Lysozyme-like protein 7 (lys-7) in Caenorhabditis elegans

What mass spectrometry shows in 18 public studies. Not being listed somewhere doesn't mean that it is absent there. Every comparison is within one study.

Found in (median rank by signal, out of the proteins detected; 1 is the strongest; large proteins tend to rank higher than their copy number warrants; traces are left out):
* adult worm  rank 85 of 1900 (1 study)
* intestine  rank 880 of 2100 (1 study)
* whole body  rank 1600 of 5100 (5 studies, 400 to 2600)
* whole organism  rank 2400 of 4500 (5 studies, 580 to 2500)
* whole animal  rank 2600 of 5000 (3 studies, 980 to 2900)
* young adult  rank 3700 of 5400 (1 study)

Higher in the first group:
* single whole adult Caenorhabditis elegans worms; adult day 10 vs adult day 1: 56-fold (n=10)
* single whole adult Caenorhabditis elegans worms; adult day 5 vs adult day 1: 9.6-fold (n=11)
* single whole adult Caenorhabditis elegans worms; adult day 10 vs adult day 5: 5.5-fold (n=10)
* insoluble protein aggregates from Caenorhabditis elegans; day 6 vs day 0, wild type: 43-fold (n=3)
* whole wild-type Caenorhabditis elegans nematodes; urolithin A vs untreated: 3.2-fold (n=3)
* whole adult C. elegans worms; day 5 vs day 1 of adulthood, wild type: 11-fold (n=4)
* whole adult C. elegans worms; day 15 vs day 1 of adulthood, wild type: 21-fold (n=4)
* whole adult Caenorhabditis elegans worms fed E. coli HT115; adult day 12 vs adult day 2, both control RNAi: 4.9-fold (n=5)
* 1-day-old adult Caenorhabditis elegans wild-type worms; cisplatin (300 ug/ml, 6 h) vs untreated: 2-fold (n=4)
* 1-day-old adult Caenorhabditis elegans sek-1 mutant worms; cisplatin (300 ug/ml, 6 h) vs untreated, in sek-1 mutants: 1.4-fold (n=4)

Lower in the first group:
* soluble fraction of lysate from non-synchronized hsp-17 deletion Caenorhabditis elegans heated at 37 °C; added Sip1 vs no added chaperone: 1.9-fold (n=4)
* whole adult C. elegans worms; daf-2(e1370) vs wild type, both at day 15 of adulthood: 2.2-fold (n=4)
* whole 4-day-old adult Caenorhabditis elegans EG1285 unc-47p::GFP GABAergic reporter worms; 200 µg/mL silica nanoparticles vs water mock control: 5.4-fold (n=6)

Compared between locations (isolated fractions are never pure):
* Caenorhabditis elegans; gonad vs intestine, single-worm tissue: 8.8-fold lower (n=6)
* Caenorhabditis elegans; gonad vs intestine, tissue pooled from five worms: 14-fold lower (n=4)
* Caenorhabditis elegans; gonad vs intestine: quantified only in intestine (n=3)